Raet1b – Retinoic acid early-inducible protein 1-beta in Mus musculus [O08603]

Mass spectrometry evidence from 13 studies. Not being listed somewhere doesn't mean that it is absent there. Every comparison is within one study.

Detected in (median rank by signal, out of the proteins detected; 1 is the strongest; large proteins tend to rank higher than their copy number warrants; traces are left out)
bEnd.3 cells | #1800 of 5600 (1 study)
full-grown oocytes | #2200 of 4200 (1 study)
B cells | #5000 of 7500 (1 study)
IMG microglial cells | #5300 of 8300 (1 study)

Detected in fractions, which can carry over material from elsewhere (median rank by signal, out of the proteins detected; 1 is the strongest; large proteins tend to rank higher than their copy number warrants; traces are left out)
RAW264.7 cells, extracellular vesicles | #120 of 930 (1 study)
dermal microvascular endothelial cells, extracellular vesicles | #310 of 3300 (1 study)
pancreatic cancer cells, cell surface | #130 of 590 (1 study)
RAW264.7 cells, exosomes | #230 of 790 (1 study)
MH-S cells, extracellular vesicles | #930 of 4300 (1 study)

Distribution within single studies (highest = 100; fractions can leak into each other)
fractions of 4T1 cells: small extracellular vesicles 100

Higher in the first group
activated vs naive [primary B cells from mouse lymph nodes]: quantified only in Activated control (n=3)
anti-CD40 + IL-4 (40 h) vs naive [B cells purified from lymph nodes of adult C57BL/6 mice]: quantified only in CD40 + IL-4 (n=3)
anti-IgM + anti-CD40 + IL-4 (40 h) vs naive [B cells purified from lymph nodes of adult C57BL/6 mice]: quantified only in IgM + CD40 + IL-4 (n=3)
anti-IgM + IL-4 (40 h) vs naive [B cells purified from lymph nodes of adult C57BL/6 mice]: quantified only in IgM + IL-4 (n=3)
Compound 27 Elovl1 inhibitor (5 days) vs vehicle [cytoplasmic fraction of bone marrow cells from INR leukemic mice co-cultured with bone marrow endothelial cells]: 1.8× (n=3)
LPS (24 h) vs untreated, in wild type cells [immortalized adult-derived mouse microglial (IMG) cells]: 1.6× (n=3)
Mycobacterium abscessus infection vs uninfected [microvesicles isolated from culture medium of mouse RAW 264.7 macrophages]: 1.6× (n=3)

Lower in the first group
TLR9 ligand added vs none, in wild-type B cells stimulated with anti-IgM and anti-CD40 [splenic CD23+ B cells from mice, purified and stimulated in vitro]: 3.2× (n=4)
TLR9 ligand added vs none, in Rock1 knockout B cells stimulated with anti-IgM and anti-CD40 [splenic CD23+ B cells from mice, purified and stimulated in vitro]: 4× (n=4)
interleukin-4 (24 h) vs untreated, in wild type cells [immortalized adult-derived mouse microglial (IMG) cells]: 1.7× (n=3)
4F mini-oocytes (day 21) vs in vivo fully grown oocytes [oocyte-like cells (mini-oocytes) induced in culture from mouse embryonic stem cells vs fully grown oocytes collected from ovaries of mice]: 9.3× (n=3)
Psmb7 knockout vs ROSA control knockout, both stimulated with LPS [RAW264.7-Dox-Cas9 mouse macrophage cells with Cas9 induced by doxycycline]: 1.8× (n=3)